Title: Metabolites in post-mortem human liver from infants under one year of age (rows 1–187 of 374)

Liver tissue was taken at autopsy from infants who died before their first birthday and who had no clinical liver diagnosis or liver-affecting medication, then snap-frozen. The tissue was profiled by untargeted liquid and gas chromatography mass spectrometry as part of a study of how the liver's metabolite make-up changes from birth to adolescence. The infant samples came largely from a different tissue bank than the older children's samples, so source and age could not be fully separated.

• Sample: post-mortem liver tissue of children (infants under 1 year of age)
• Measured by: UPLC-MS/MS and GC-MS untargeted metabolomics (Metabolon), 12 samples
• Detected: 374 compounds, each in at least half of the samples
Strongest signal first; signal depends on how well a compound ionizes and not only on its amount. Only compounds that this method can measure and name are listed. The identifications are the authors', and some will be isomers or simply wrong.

Phosphate; Lactic acid; Alanine; Glucose; Glycine; Glycerol; Palmitic acid; Linoleic acid; Ornithine; Serine; Stearic acid; Leucine; myo-Inositol; Oleic acid; Ethanolamine; Mannose; Phenylalanine; Cholesterol; Aspartic acid; Arachidonic acid; Glycerol 3-phosphate; Valine; Malic acid; Cysteine; Isoleucine; Glycerophosphocholine.
Tyrosine; Palmitoleic acid; Creatine; Sorbitol: seen in 11 of 12; 2-Aminobutyric acid; Proline; Tryptophan; FA 18:3; Asparagine; SM with a 16:0 acyl chain; Uracil; beta-Alanine; Ascorbic acid; Carnitine; Glutamic acid; FA 20:3; Gluconic acid; Hypoxanthine; Methionine; Maltotriose: seen in 11 of 12; Phosphoethanolamine; Glutamine; DHA; Choline; LPC 16:0; Fumaric acid.
Xanthine; Myristic acid; Urea; FA 20:2; Ribitol; FA 20:1; FA 22:4; FA 22:5; Cystine: seen in 9 of 12; Nicotinamide; Betaine; cis-Vaccenic acid; Putrescine; Pantothenic acid; Ribose; Lysine; trans-4-Hydroxyproline; LPI 18:0; Fructose; Maltose: seen in 10 of 12; Hypotaurine; Inositol 1-phosphate: seen in 11 of 12; 2-Hydroxybutyric acid; FA 17:0; Glycerol 2-phosphate; Threonine.
3-Aminoisobutyric acid; Dimethylglycine: seen in 11 of 12; LPC 18:0: seen in 10 of 12; Taurocholic acid; 3-Hydroxybutyric acid; LPC 18:2 (tentative): seen in 11 of 12; LPE 18:0; Glyceric acid; EPA; Phosphocholine; CAR 2:0; Taurochenodeoxycholic acid; CAR 3:0; Xylitol; LPC 20:4 (tentative); Gulonolactone; Propylene glycol; Arginine; ADMA or SDMA; LPE 16:0; MG 16:0; Glycocholic acid; Xylonic acid; Sarcosine; LPC 18:1 (tentative): seen in 9 of 12; Glycochenodeoxycholic acid.
Uric acid; Erythritol; Aspartylleucine; scyllo-Inositol; FA 17:1; 5-Aminovaleric acid; Mannitol: seen in 9 of 12; Sphingosine; N-Acetylneuraminic acid; 1,5-Anhydroglucitol; LPI 20:4 (tentative); LPE 20:4 (tentative); 3-Phosphoglyceric acid; LPC 18:1: seen in 10 of 12; FA 12:0; Kynurenine; N-Acetylglucosamine; Deoxycarnitine; LPC 18:2: seen in 10 of 12; GABA; Glycerophosphoethanolamine; 15-Methylpalmitic acid or 2-Methylpalmitic acid; Glucosamine: seen in 10 of 12; Galactose: seen in 11 of 12; Uridine; alpha-Tocopherol.
Histidine; LPS 18:0 (tentative); LPE 22:6 (tentative): seen in 11 of 12; LPE 18:2 (tentative); N-Acetylmannosamine; Galacturonic acid: seen in 10 of 12; 2-Aminoadipic acid; 3-Dehydrocarnitine (tentative); MG 18:0; 13-HODE or 9-HODE; Pyroglutamic acid; Prolylproline; LPE 18:1; S-Methylcysteine; LPI 16:0 (tentative); Oxaloacetic acid; Riboflavin; FA 14:1; Pentadecanoic acid; LPC 22:6 (tentative): seen in 10 of 12; CAR 5:0; FA 19:1; 1-Methyladenosine; Spermidine: seen in 11 of 12; LPI 18:2 (tentative); Phenylacetylglutamine.
Fucose; Benzoic acid; LPC 16:0 (tentative): seen in 9 of 12; LPI 18:1 (tentative): seen in 11 of 12; Tagatose; Erythronic acid (tentative); C-Glycosyltryptophan (tentative); Pro-Pro-Pro; Succinylcarnitine; Glucaric acid; Pipecolic acid; Glutarylcarnitine; N-Acetylglycine; Xanthosine; MG 18:1; N6-Acetyllysine; LPG 16:0 (tentative); 4-Pyridoxic acid; CDP-choline; 1-Methylguanosine; FA 22:2; Stearidonic acid; 2-Hydroxyglutaric acid; Ergothioneine: seen in 11 of 12; Hippuric acid; Hydroxyisovalerylcarnitine: seen in 10 of 12.
Creatinine; Inosine; Hydroxybutyrylcarnitine (tentative); Glycylproline; LPS 18:2 (tentative): seen in 10 of 12.

Small, abundant metabolites of central carbon and amino acid metabolism lead the list, including lactate, alanine, glucose, glycine and glycerol, together with the common long-chain fatty acids palmitate, linoleate, stearate and oleate. Lactate and phosphate levels in post-mortem tissue can reflect anaerobic metabolism and breakdown after death as well as living liver.